Protein content of decellularized pig vocal fold extracellular matrix (rows 1–396 of 1585)

Pig vocal folds were decellularized by cell lysis in sodium chloride and then repeated treatment with nucleases and isopropanol. The remaining matrix was cryomilled to a powder and analysed by label-free LC-MS/MS. Decellularization aims to strip cells and soluble proteins while keeping the structural extracellular matrix for use as a biomaterial.

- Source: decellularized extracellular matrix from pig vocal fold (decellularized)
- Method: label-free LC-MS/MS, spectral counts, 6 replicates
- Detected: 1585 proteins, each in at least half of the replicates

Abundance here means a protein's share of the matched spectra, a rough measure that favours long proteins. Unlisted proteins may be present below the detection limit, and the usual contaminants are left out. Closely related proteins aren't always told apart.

COL6A3 (Collagen alpha-3(VI) chain): 39000 ppm; MYH1 (Myosin-1): 36000 ppm; ACTA1 (Actin, alpha skeletal muscle): 26000 ppm; BPIFB1 (BPI fold containing family B member 1): 25000 ppm; VIM (Vimentin): 18000 ppm; MYH7 (Myosin-7): 14000 ppm; COL14A1 (Collagen alpha-1(XIV) chain): 11000 ppm; A0A480SN35 (Titin): 11000 ppm; COL6A1 (Collagen alpha-1(VI) chain): 10000 ppm; ATP5F1B (ATP synthase subunit beta): 9900 ppm; CKM (Creatine kinase M-type): 9600 ppm; NEB (Nebulin): 9200 ppm; HUMMLC2B (HUMMLC2B): 8400 ppm; A0A480W6C8 (Collagen alpha-2(VI) chain): 8300 ppm; OGN (Mimecan): 8100 ppm.
A0A8D0WB45 (Keratin, type II cytoskeletal 8): 7400 ppm; A0A480MMV1 (Plectin): 7300 ppm; DES (Desmin): 7300 ppm; A0A8D0WK04 (Myosin-11): 7100 ppm; ACTN2 (Actinin alpha 2): 7100 ppm; HSP90B1 (Endoplasmin): 6300 ppm; A0A480K1P6 (Filamin-A isoform 1): 6000 ppm; KRT18 (Keratin 18): 5800 ppm; A0A8D1Y974 (Albumin): 5800 ppm; TUBB4B (Tubulin beta 4B class IVb): 5600 ppm; LMNA (Prelamin-A/C): 5500 ppm; ATP5F1A (ATP synthase F(1) complex subunit alpha, mitochondrial): 5500 ppm; DMBT1 (Scavenger receptor cysteine-rich domain-containing protein DMBT1): 5500 ppm; A0A8D0QDZ7 (Myosin light chain 1/3, skeletal muscle isoform): 5300 ppm; IGHA (IgA heavy chian constant region): 5100 ppm.
SRL (Sarcalumenin): 5100 ppm; MYL2 (MYL2): 5100 ppm; TUBA1B (Tubulin alpha-1B chain): 5000 ppm; COL12A1 (Collagen alpha-1(XII) chain): 4900 ppm; grp-58 (Protein disulfide-isomerase): 4800 ppm; ANXA5 (Annexin): 4700 ppm; CALR (Calreticulin): 4600 ppm; PRELP (Proline and arginine rich end leucine rich repeat protein): 4600 ppm; A0A8D1I2U8 (Alpha-1,4 glucan phosphorylase): 4500 ppm; HSPG2 (Basement membrane-specific heparan sulfate proteoglycan core protein): 4400 ppm; LUM (Lumican): 4300 ppm; ACTB (Actin, cytoplasmic 1): 4300 ppm; A0A480HRF3 (Decorin): 4200 ppm; GAPDH (Glyceraldehyde-3-phosphate dehydrogenase): 4000 ppm; FLNC (Filamin C): 3900 ppm.
LOC100515788 (Globin domain-containing protein): 3900 ppm; CKMT2 (Creatine kinase S-type, mitochondrial): 3900 ppm; A0A480XDR9 (Biglycan): 3900 ppm; A0A8D0U721 (Protein disulfide-isomerase): 3800 ppm; A0A8D0VI39 (Protein disulfide-isomerase): 3700 ppm; A0A4X1W4H6 (Ig-like domain-containing protein): 3700 ppm; COL1A1 (Collagen type I alpha 1 chain): 3700 ppm; A0A480IFL7 (Keratin, type I cytoskeletal 19): 3600 ppm; ANXA2 (Annexin A2): 3600 ppm; A0A480KC92 (Talin-1): 3500 ppm; pdi-p5 (Protein disulfide-isomerase A6): 3500 ppm; ATP2A1 (Calcium-transporting ATPase): 3500 ppm; FBN1 (Fibrillin-1): 3400 ppm; CASQ1 (Calsequestrin): 3400 ppm; A0A4X1UFV5 (Endoplasmic reticulum chaperone BIP): 3300 ppm.
SPTAN1 (Spectrin alpha chain, non-erythrocytic 1): 3200 ppm; CRYAB (Alpha-crystallin B chain): 3200 ppm; P62802 (Histone H4): 3200 ppm; KRT7 (Keratin, type II cytoskeletal 7): 3200 ppm; CBR1 (Carbonyl reductase [NADPH] 1): 3000 ppm; ENO3 (Beta-enolase): 2900 ppm; ACTN3 (Actinin alpha 3): 2800 ppm; IDH2 (Isocitrate dehydrogenase [NADP], mitochondrial): 2800 ppm; LAMB2 (Laminin subunit beta-2): 2700 ppm; MYOZ1 (Myozenin-1): 2700 ppm; CLTC (Clathrin heavy chain): 2700 ppm; MDH2 (Malate dehydrogenase, mitochondrial): 2700 ppm; IGHM (Ig mu chain C region): 2700 ppm; PPIA (Peptidyl-prolyl cis-trans isomerase A): 2600 ppm; MYH2 (Myosin-2): 2600 ppm.
ACO2 (Aconitate hydratase, mitochondrial): 2600 ppm; A0A8D0YMY1 (Calcium-activated chloride channel regulator 1): 2600 ppm; BPIFB5 (Long palate lung and nasal epithelium protein 5): 2500 ppm; A0A8D1M3L4 (Elongation factor 2): 2500 ppm; HSPB1 (Heat shock protein beta-1): 2500 ppm; LAMC1 (Laminin subunit gamma-1): 2400 ppm; MB (Myoglobin): 2400 ppm; GSN (Gelsolin): 2400 ppm; BPIFA1 (BPI fold-containing family A member 1): 2300 ppm; MYH4 (Myosin-4): 2300 ppm; ATP5PD (ATP synthase peripheral stalk subunit d, mitochondrial): 2200 ppm; TGM2 (Protein-glutamine gamma-glutamyltransferase 2): 2200 ppm; HYOU1_tv1 (Hypoxia up-regulated protein 1): 2200 ppm; A0A4X1T2Y6 (Myosin-binding protein C, slow-type): 2200 ppm; A0A8D2C2N1 (Myosin heavy chain 13): 2200 ppm.
TPM2 (Tropomyosin 2): 2100 ppm; A0A480HYV8 (Fibronectin): 2100 ppm; IQGAP2 (IQ motif containing GTPase activating protein 2): 2100 ppm; APOA1 (Apolipoprotein A-I): 2100 ppm; VDAC1 (Non-selective voltage-gated ion channel VDAC1): 2100 ppm; CKMT1A (Creatine kinase U-type, mitochondrial): 2000 ppm; EHD2 (EH domain containing 2): 2000 ppm; AGR2 (Anterior gradient 2, protein disulphide isomerase family member): 2000 ppm; SERPINH1 (Serpin H1): 2000 ppm; A0A480X877 (Transforming growth factor-beta-induced protein ig-h3): 2000 ppm; A0A481AYC1 (Cytochrome b-c1 complex subunit 2, mitochondrial): 2000 ppm; A0A8D1GNS4 (60 kDa heat shock protein, mitochondrial): 2000 ppm; HNRNPK (Heterogeneous nuclear ribonucleoprotein K): 2000 ppm; VCL (Vinculin): 2000 ppm; AK1 (Adenylate kinase isoenzyme 1): 1900 ppm.
LOC100736765 (Myosin-6): 1900 ppm; APOBEC2 (mRNA(cytosine(6666)) deaminase): 1900 ppm; ATP5F1C (ATP synthase subunit gamma): 1900 ppm; HBA (Hemoglobin subunit alpha): 1900 ppm; A0A8D1WJH1 (Laminin subunit beta-1): 1900 ppm; IQGAP1 (Ras GTPase-activating-like protein IQGAP1): 1900 ppm; A0A8D0Z5W5 (Fibrinogen beta chain): 1900 ppm; PRDX5 (Peroxiredoxin-5): 1900 ppm; ANXA6 (Annexin): 1800 ppm; TUBB (Tubulin beta chain): 1800 ppm; HADH (Hydroxyacyl-coenzyme A dehydrogenase, mitochondrial): 1800 ppm; TAGLN2 (Transgelin): 1800 ppm; A0A480MR98 (Periostin): 1800 ppm; UQCRC1 (Cytochrome b-c1 complex subunit 1, mitochondrial): 1800 ppm; ECHS1 (Enoyl-CoA hydratase, mitochondrial): 1700 ppm.
A0A4X1T7W3 (Myosin light chain 3): 1700 ppm; CBR2 (Carbonyl reductase [NADPH] 2): 1700 ppm; HSP90AA1 (Heat shock protein HSP 90-alpha): 1700 ppm; FGG (Fibrinogen gamma chain): 1700 ppm; A0A4X1VHX1 (LIM domain binding 3): 1700 ppm; GOT2 (Aspartate aminotransferase, mitochondrial): 1600 ppm; A0A8D2AG97 (Triosephosphate isomerase): 1600 ppm; A0A480QL86 (Myosin-9): 1600 ppm; TAGLN (Transgelin): 1600 ppm; OGDH (2-oxoglutarate dehydrogenase complex component E1): 1600 ppm; NDUFS1 (NADH-ubiquinone oxidoreductase 75 kDa subunit, mitochondrial): 1600 ppm; A0A8D1IK38 (Transitional endoplasmic reticulum ATPase): 1600 ppm; SPTBN1 (Spectrin beta chain): 1600 ppm; MYL6B (Myosin light chain 6B): 1600 ppm; ATP5PO (ATP synthase peripheral stalk subunit OSCP, mitochondrial): 1500 ppm.
A0A8D0Z0R5 (Fibrinogen alpha chain): 1500 ppm; SLC25A4 (ADP/ATP translocase): 1500 ppm; COX5A (Cytochrome c oxidase subunit 5A, mitochondrial): 1500 ppm; FCGBP (Fc gamma binding protein): 1500 ppm; COL6A5 (Collagen alpha-5(VI) chain): 1500 ppm; KRT8 (Keratin 8): 1500 ppm; DYNC1H1 (Cytoplasmic dynein 1 heavy chain 1): 1400 ppm; COL1A2 (Collagen type I alpha 2 chain): 1400 ppm; MYL6 (Myosin light polypeptide 6): 1400 ppm; ASPN (Asporin): 1400 ppm; A0A287AE88 (NADH dehydrogenase [ubiquinone] 1 alpha subcomplex subunit 9, mitochondrial): 1400 ppm; A0A480TAZ7 (Adenylyl cyclase-associated protein 1 isoform X1): 1400 ppm; H2BC9 (Histone H2B): 1400 ppm; MYOM2 (Myomesin 2): 1400 ppm; PSMC4 (26S proteasome regulatory subunit 6B): 1400 ppm.
DLAT (Acetyltransferase component of pyruvate dehydrogenase complex): 1400 ppm; PPIB (Peptidyl-prolyl cis-trans isomerase): 1400 ppm; CRK (14-3-3 protein epsilon): 1400 ppm; HADHA (Trifunctional enzyme subunit alpha, mitochondrial): 1300 ppm; A0A480MI09 (Fibromodulin): 1300 ppm; NDUFS3 (NADH dehydrogenase [ubiquinone] iron-sulfur protein 3, mitochondrial): 1300 ppm; EEF1A2 (Eukaryotic translation elongation factor 1 alpha 2): 1300 ppm; MYH6 (Myosin-6): 1300 ppm; PTBP1 (Polypyrimidine tract-binding protein 1): 1300 ppm; UBA1 (Ubiquitin-like modifier-activating enzyme 1): 1300 ppm; YWHAZ (Tyrosine 3-monooxygenase/tryptophan 5-monooxygenase activation protein zeta): 1300 ppm; TF (Serotransferrin): 1300 ppm; A0A8D0RRW8 (Annexin): 1300 ppm; PPP2R1A (Serine/threonine-protein phosphatase 2A 65 kDa regulatory subunit A alpha isoform): 1300 ppm; PFN1 (Profilin): 1300 ppm.
FBLN5 (Fibulin-5): 1200 ppm; TXNDC5 (Thioredoxin domain-containing protein 5): 1200 ppm; GC (Vitamin D-binding protein): 1200 ppm; PHB1 (Prohibitin): 1200 ppm; HNRNPA2B1 (Heterogeneous nuclear ribonucleoproteins A2/B1): 1200 ppm; APMAP (Adipocyte plasma membrane-associated protein): 1200 ppm; UQCRFS1 (Ubiquinol-cytochrome c reductase, Rieske iron-sulfur polypeptide 1): 1200 ppm; MYOM1 (Myomesin-1): 1200 ppm; A0A0E3M2Q4 (Polymeric immunoglobulin receptor): 1200 ppm; MYO1C (Unconventional myosin-Ic): 1200 ppm; A0A480UGN8 (Cytoskeleton-associated protein 4): 1200 ppm; PDHB (Pyruvate dehydrogenase E1 component subunit beta): 1200 ppm; HSPB6 (Heat shock protein beta-6): 1200 ppm; A0A480SQD8 (Inter-alpha-trypsin inhibitor heavy chain H1): 1200 ppm; DLST (Dihydrolipoyllysine-residue succinyltransferase component of 2-oxoglutarate dehydrogenase complex, mitochondrial): 1100 ppm.
A0A8D0N765 (Tropomyosin alpha-1 chain): 1100 ppm; CANX (Calnexin): 1100 ppm; ZG16B (Zymogen granule protein 16B): 1100 ppm; GFPT1 (Glutamine--fructose-6-phosphate aminotransferase [isomerizing] 1): 1100 ppm; ITGA6 (Integrin alpha-6): 1100 ppm; PGK1 (Phosphoglycerate kinase 1): 1100 ppm; ANXA4 (Annexin A4): 1100 ppm; GANAB (Neutral alpha-glucosidase AB): 1100 ppm; A0A8D0K5U4 (Electron transfer flavoprotein subunit alpha): 1100 ppm; HADHB (Trifunctional enzyme subunit beta, mitochondrial): 1100 ppm; ALDOA (Fructose-bisphosphate aldolase): 1100 ppm; NCL (Nucleolin): 1100 ppm; FASN (Fatty acid synthase): 1100 ppm; SDHB (Succinate dehydrogenase [ubiquinone] iron-sulfur subunit, mitochondrial): 1100 ppm; A0A8D0I734 (Glycogen debranching enzyme): 1100 ppm.
CFL1 (Cofilin-1): 1100 ppm; A0A480SL93 (Phosphoglucomutase-1): 1100 ppm; ATP5MG (ATP synthase F(0) complex subunit g, mitochondrial): 1000 ppm; HSPA8 (Heat shock protein family A (Hsp70) member 8): 1000 ppm; MYH8 (Myosin heavy chain 8): 1000 ppm; H3C15 (Histone H3): 1000 ppm; ATP5PB (ATP synthase subunit b): 1000 ppm; VDAC2 (Non-selective voltage-gated ion channel VDAC2): 1000 ppm; F6PXR6 (Four and a half LIM domains protein 1): 1000 ppm; COL6A6 (Collagen type VI alpha 6 chain): 1000 ppm; MYL9 (Myosin regulatory light polypeptide 9): 1000 ppm; CAVIN1 (Caveolae associated protein 1): 1000 ppm; NID1 (Nidogen-1): 1000 ppm; ALDH3A2 (Aldehyde dehydrogenase family 3 member A2): 1000 ppm; A0A8D0PL91 (MICOS complex subunit MIC60): 1000 ppm.
SDHA (Succinate dehydrogenase [ubiquinone] flavoprotein subunit, mitochondrial): 1000 ppm; MT-CO2 (Cytochrome c oxidase subunit 2): 1000 ppm; A0A8D1XY74 (Alpha-actinin-4 isoform 1): 1000 ppm; LDHA (L-lactate dehydrogenase A chain): 1000 ppm; EPHX1 (Epoxide hydrolase 1): 1000 ppm; ATP2A2 (Sarcoplasmic/endoplasmic reticulum calcium ATPase 2): 990 ppm; AKR1A1 (Aldo-keto reductase family 1 member A1): 990 ppm; A0A8D1XEM5 (Olfactomedin 4): 980 ppm; RPL7 (Large ribosomal subunit protein uL30): 970 ppm; CS (Citrate synthase, mitochondrial): 970 ppm; ABI3BP (Fibronectin type-III domain-containing protein): 970 ppm; COX5B (Cytochrome c oxidase subunit 5B, mitochondrial): 970 ppm; RPS3 (Small ribosomal subunit protein uS3): 960 ppm; ACTC1 (Actin alpha cardiac muscle 1): 950 ppm; CNN1 (Calponin-1): 950 ppm.
RPS2 (Small ribosomal subunit protein uS5): 930 ppm; COL7A1 (Collagen alpha-1(VII) chain): 930 ppm; RRBP1 (Ribosome-binding protein 1): 920 ppm; TNNT3 (Troponin T, fast skeletal muscle): 920 ppm; EEF1A1 (Eukaryotic translation elongation factor 1 alpha 1): 910 ppm; A0A4X1UKQ2 (IF rod domain-containing protein): 900 ppm; GPI (Glucose-6-phosphate isomerase): 900 ppm; RPS4X (40S ribosomal protein S4): 890 ppm; RPN2 (Dolichyl-diphosphooligosaccharide--protein glycosyltransferase subunit 2): 890 ppm; A0A480P2S5 (Antithrombin-III): 880 ppm; ITGB1 (Integrin beta-1): 880 ppm; COL18A1 (Collagen alpha-1(XVIII) chain): 870 ppm; PKM (Multifunctional fusion protein): 870 ppm; ATP1A2 (Sodium/potassium-transporting ATPase subunit alpha-2): 870 ppm; NDUFB10 (NADH dehydrogenase [ubiquinone] 1 beta subcomplex subunit 10): 870 ppm.
NID2 (Nidogen-2): 860 ppm; A0A8D1SK57 (Myosin-binding protein C, fast-type): 860 ppm; RPN1 (Dolichyl-diphosphooligosaccharide--protein glycosyltransferase subunit 1): 860 ppm; EIF5A (Eukaryotic translation initiation factor 5A): 850 ppm; ARF4 (ADP-ribosylation factor): 850 ppm; KLHL41 (BBSome complex member BBS5): 840 ppm; CYB5R3 (NADH-cytochrome b5 reductase 3): 840 ppm; A0A8D1WJW4 (Large ribosomal subunit protein uL4): 840 ppm; COX4I1 (Cytochrome c oxidase subunit 4 isoform 1, mitochondrial): 840 ppm; NDUFV1 (NADH dehydrogenase [ubiquinone] flavoprotein 1, mitochondrial): 830 ppm; TRIM72 (Tripartite motif-containing protein 72): 820 ppm; PHGDH (D-3-phosphoglycerate dehydrogenase): 820 ppm; EMILIN1 (EMILIN-1): 810 ppm; LGALS1 (Galectin-1): 810 ppm; A0A480R622 (phosphopyruvate hydratase): 800 ppm.
A0A8D0Z3A5 (Carbonyl reductase (NADPH)): 800 ppm; HNRNPF (Heteroous nuclear ribonucleoprotein F): 800 ppm; NNT (NAD(P) transhydrogenase, mitochondrial): 790 ppm; A0A8D0N618 (Ig-like domain-containing protein): 790 ppm; LOC110255331 (Uncharacterized protein): 780 ppm; NDUFS2 (NADH dehydrogenase [ubiquinone] iron-sulfur protein 2, mitochondrial): 770 ppm; AHNAK (AHNAK nucleoprotein): 770 ppm; NDUFA5 (NADH dehydrogenase [ubiquinone] 1 alpha subcomplex subunit 5): 770 ppm; A0A480UE90 (Myc box-dependent-interacting protein 1 isoform 6): 770 ppm; LMAN1 (Lectin, mannose binding 1): 760 ppm; CLU (Clusterin): 760 ppm; A0A480QQC5 (Nebulin isoform X24): 760 ppm; ENPP6 (Glycerophosphocholine cholinephosphodiesterase ENPP6): 750 ppm; A0A480MW24 (Collagen alpha-3(VI) chain isoform 4): 750 ppm; PCBP1 (Poly(rC) binding protein 1): 750 ppm.
PRDX1 (Peroxiredoxin-1): 740 ppm; DPYSL2 (Dihydropyrimidinase-related protein 2): 740 ppm; ACTN1 (F-actin cross-linking protein): 740 ppm; COPG1 (Coatomer subunit gamma): 740 ppm; CDC42 (Cell division control protein 42 homolog): 730 ppm; A0A8D1ATP2 (Plasminogen): 730 ppm; PHB2 (Prohibitin): 730 ppm; ADSSL1 (Adenylosuccinate synthetase isozyme 1): 730 ppm; HSPA1B (Heat shock 70 kDa protein 1B): 710 ppm; A0A480Z722 (Tubulointerstitial nephritis antigen-like isoform 1): 710 ppm; DSP (Desmoplakin): 700 ppm; DPT (Dermatopontin): 700 ppm; Jup (Junction plakoglobin): 700 ppm; A0A480M8Z4 (Glutathione S-transferase): 700 ppm; FLNB (Filamin B): 690 ppm.
MYOM3 (Myomesin-3): 690 ppm; A0A8D2CBT0 (Endoplasmic reticulum resident protein 44): 690 ppm; YWHAB (Tyrosine 3-monooxygenase/tryptophan 5-monooxygenase activation protein beta): 690 ppm; MATR3 (Matrin-3): 690 ppm; NDUFB4 (NADH dehydrogenase [ubiquinone] 1 beta subcomplex subunit 4): 680 ppm; RACK1 (Small ribosomal subunit protein RACK1): 680 ppm; MSN (Moesin): 680 ppm; YWHAQ (Tyrosine 3-monooxygenase/tryptophan 5-monooxygenase activation protein theta): 670 ppm; VTN (Vitronectin): 670 ppm; DHX9 (ATP-dependent RNA helicase A): 670 ppm; RPS9 (Small ribosomal subunit protein uS4): 670 ppm; ATP1A1 (Sodium/potassium-transporting ATPase subunit alpha-1): 660 ppm; UGT1A6 (glucuronosyltransferase): 660 ppm; PCYOX1 (Prenylcysteine oxidase 1): 650 ppm; A0A8D0ZEE2 (Solute carrier family 25 member 11): 650 ppm.
A0A480UPA5 (Guanine nucleotide-binding protein G(s) subunit alpha): 640 ppm; CMPK1 (UMP-CMP kinase): 640 ppm; LAMA3 (Laminin subunit alpha-3): 640 ppm; EEF1G (Elongation factor 1-gamma): 630 ppm; GSTO1 (Glutathione S-transferase omega-1): 630 ppm; MUC5B (Mucin 5B, oligomeric mucus/gel-forming): 630 ppm; IDH3A (Isocitrate dehydrogenase [NAD] subunit alpha, mitochondrial): 630 ppm; RPS18 (Small ribosomal subunit protein uS13): 620 ppm; APN (Aminopeptidase): 620 ppm; CCT6A (T-complex protein 1 subunit zeta): 620 ppm; EZR (Ezrin): 610 ppm; GFAP (Glial fibrillary acidic protein): 610 ppm; ITIH2 (Inter-alpha-trypsin inhibitor heavy chain H2): 610 ppm; PRDX3 (Thioredoxin-dependent peroxide reductase, mitochondrial): 610 ppm; KPNB1 (Importin subunit beta-1): 600 ppm.
A0A480TWI0 (Small ribosomal subunit protein uS7): 600 ppm; UGGT1 (UDP-glucose ceramide glucosyltransferase-like 1): 600 ppm; RPL6 (Large ribosomal subunit protein eL6): 600 ppm; SUN2 (Sad1 and UNC84 domain containing 2): 590 ppm; RPS16 (Small ribosomal subunit protein uS9): 590 ppm; SLC25A12 (Solute carrier family 25 member 12): 590 ppm; ARF1 (ADP ribosylation factor 1): 580 ppm; NDUFV2 (NADH dehydrogenase [ubiquinone] flavoprotein 2, mitochondrial): 580 ppm; ITGB4 (Integrin beta): 580 ppm; ALDH6A1 (Methylmalonate-semialdehyde/malonate-semialdehyde dehydrogenase [acylating], mitochondrial): 580 ppm; H2AC21 (Histone H2A): 580 ppm; UNC119B (Short-chain specific acyl-CoA dehydrogenase, mitochondrial): 570 ppm; ATP5MF (ATP synthase F(0) complex subunit f, mitochondrial): 570 ppm; A0A8D1J5Z9 (Extended synaptotagmin-1): 570 ppm; ATP1B1 (Sodium/potassium-transporting ATPase subunit beta-1): 570 ppm.
A0A8D0QWU3 (NADH dehydrogenase [ubiquinone] 1 alpha subcomplex subunit 10, mitochondrial): 570 ppm; SUCLG2 (Succinate--CoA ligase [GDP-forming] subunit beta, mitochondrial): 560 ppm; TNXB (Tenascin XB): 560 ppm; COPA (Coatomer subunit alpha): 560 ppm; A0A4X1SF95 (Alpha-1,4 glucan phosphorylase): 560 ppm; MYOT (Myotilin): 550 ppm; JCHAIN (Joining chain of multimeric IgA and IgM): 550 ppm; RNH1 (Ribonuclease inhibitor): 550 ppm; A0A8W4FMG3 (Ig-like domain-containing protein): 550 ppm; MFAP4 (Microfibril-associated glycoprotein 4): 540 ppm; HRG (Histidine-rich glycoprotein): 540 ppm; FH (Fumarate hydratase, mitochondrial): 540 ppm; ACLY (ATP-citrate synthase): 530 ppm; A0A480WAI5 (Laminin subunit alpha-4): 530 ppm; BLVRB (Flavin reductase (NADPH)): 530 ppm.
TUBA4A (Tubulin alpha 4a): 520 ppm; RPSA (Small ribosomal subunit protein uS2): 520 ppm; A0A8D1XGK8 (RNA helicase): 520 ppm; A0A480XZU6 (Annexin): 510 ppm; A0A8D0TDA2 (Catechol O-methyltransferase): 500 ppm; AP2B1 (AP complex subunit beta): 500 ppm; A0A8D0HX53 (Small ribosomal subunit protein uS15): 500 ppm; LDHB (L-lactate dehydrogenase B chain): 500 ppm; A0A8D1IKF8 (Heterogeneous nuclear ribonucleoprotein M): 500 ppm; NDRG2 (Protein NDRG2): 500 ppm; RPL18 (Large ribosomal subunit protein eL18): 500 ppm; SUCLG1 (Succinate--CoA ligase [ADP/GDP-forming] subunit alpha, mitochondrial): 500 ppm; ACADVL (Very long-chain specific acyl-CoA dehydrogenase, mitochondrial): 490 ppm; TUFM (Elongation factor Tu): 490 ppm; A0A480RQY4 (Myosin-10): 490 ppm.
SSB (Kelch like family member 23): 490 ppm; HSPA9 (Stress-70 protein, mitochondrial): 490 ppm; DDX17 (RNA helicase): 480 ppm; RPS12 (Small ribosomal subunit protein eS12): 480 ppm; PDHA1 (Pyruvate dehydrogenase E1 component subunit alpha, somatic form, mitochondrial): 480 ppm; UBC (Polyubiquitin-C): 480 ppm; CAV1 (Caveolin-1): 480 ppm; A0A480SLY1 (Tropomyosin alpha-3 chain isoform Tpm3.3cy): 480 ppm; A0A8D0P1X1 (Titin): 480 ppm; ACAN (Aggrecan core protein): 470 ppm; FKBP11 (peptidylprolyl isomerase): 470 ppm; PDLIM5 (PDZ and LIM domain 5): 470 ppm; SFPQ (Splicing factor proline and glutamine rich): 470 ppm; GATD3 (Glutamine amidotransferase-like class 1 domain-containing protein 3A, mitochondrial): 460 ppm; TLN2 (Talin 2): 460 ppm.
A0A8D1Y6W5 (Dolichyl-diphosphooligosaccharide--protein glycosyltransferase 48 kDa subunit): 460 ppm; PA14 (MHC class I antigen): 460 ppm; RPS8 (40S ribosomal protein S8): 460 ppm; A0A8D0UE57 (Electron transfer flavoprotein-ubiquinone oxidoreductase): 450 ppm; A0A5G2QM05 (Ig-like domain-containing protein): 450 ppm; S100A10 (Protein S100-A10): 450 ppm; A0A8D0ZRL2 (Neprilysin): 450 ppm; PGAM2 (Phosphoglycerate mutase): 450 ppm; HAPLN1 (Hyaluronan and proteoglycan link protein 1): 440 ppm; GPD1 (Glycerol-3-phosphate dehydrogenase): 440 ppm; RTRAF (RNA transcription, translation and transport factor protein): 440 ppm; ELN (Elastin): 440 ppm; LTBP4 (Latent-transforming growth factor beta-binding protein 4): 440 ppm; SPR (Sepiapterin reductase): 440 ppm; A0A4X1VYT5 (Ferritin): 440 ppm.
AP1B1 (Adaptor related protein complex 1 subunit beta 1): 440 ppm; PFMK (6-phosphofructokinase type A): 440 ppm; CTNNA1 (Catenin alpha-1): 440 ppm; A0A8D1H7F2 (Catalase): 440 ppm; CYC1 (Cytochrome c1, heme protein, mitochondrial): 430 ppm; LOC100525692 (60S ribosomal protein L7a): 430 ppm.

Collagen VI alpha-3 heads the list, and collagens VI, XII and XIV, mimecan, decorin, biglycan, lumican and perlecan are all well represented. Many intracellular proteins remain abundant, including skeletal myosins, actin, titin, keratins 8 and 18, and ER chaperones such as endoplasmin and calreticulin, so removal of cellular material was incomplete. BPIFB1 and DMBT1, secreted by airway glands and epithelium, are also among the most abundant.